F-box domain-containing protein (CTHT_0006740), Chaetomium thermophilum [G0RYH8]

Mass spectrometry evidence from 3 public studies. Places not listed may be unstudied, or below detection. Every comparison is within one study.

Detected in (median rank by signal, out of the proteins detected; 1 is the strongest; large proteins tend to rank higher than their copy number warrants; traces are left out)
* mycelium: no. 730 of 3700 (1 study)
* cultured cells: no. 1400 of 5000 (1 study)

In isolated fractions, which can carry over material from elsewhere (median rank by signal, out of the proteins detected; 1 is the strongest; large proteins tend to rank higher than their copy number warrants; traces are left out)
* cultured cells, high-molecular-weight SEC fractions: no. 760 of 3000 (1 study)